== ATP6V1E1 (V-type proton ATPase subunit E 1) in Bos taurus ==

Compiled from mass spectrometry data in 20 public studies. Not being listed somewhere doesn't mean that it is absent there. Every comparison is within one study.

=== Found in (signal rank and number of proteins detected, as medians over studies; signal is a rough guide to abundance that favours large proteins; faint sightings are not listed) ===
- soft palate epithelial cells (Bos taurus with Foot-and-mouth disease virus) [rank 160 of 2400 (1 study)]
- arcuate nucleus [rank 360 of 4300 (1 study)]
- cerebral cortex [rank 260 of 1200 (1 study)]
- anterior pituitary [rank 690 of 3800 (1 study)]
- kidney [rank 850 of 5200 (1 study)]
- blastocyst [rank 730 of 2200 (2 studies, 460 to 990)]
- oocytes [rank 380 of 560 (1 study)]
- MDBK cells [rank 970 of 3100 (1 study)]
- MDBK cells (Bos taurus with Caprine alphaherpesvirus 1) [rank 990 of 3100 (1 study)]
- submandibular gland [rank 1100 of 3100 (1 study)]
- milk somatic cells [rank 820 of 1500 (1 study)]
- rumen epithelium [rank 1200 of 3000 (1 study)]
- vitreous humor [rank 750 of 1200 (1 study)]
- myoblasts [rank 1600 of 4800 (1 study)]
- granulosa cells [rank 1600 of 4100 (1 study)]
- 8-12 cell embryo [rank 1000 of 1600 (1 study)]
- testis [rank 1700 of 4400 (1 study)]
- embryo [rank 1100 of 1700 (1 study)]
- endometrial epithelial cells [rank 1200 of 1700 (1 study)]
- cumulus cells [rank 1500 of 2100 (1 study)]

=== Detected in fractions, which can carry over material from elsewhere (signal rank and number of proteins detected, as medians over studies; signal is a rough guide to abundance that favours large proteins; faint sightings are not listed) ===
- rod outer segments, membranes [rank 140 of 2900 (1 study)]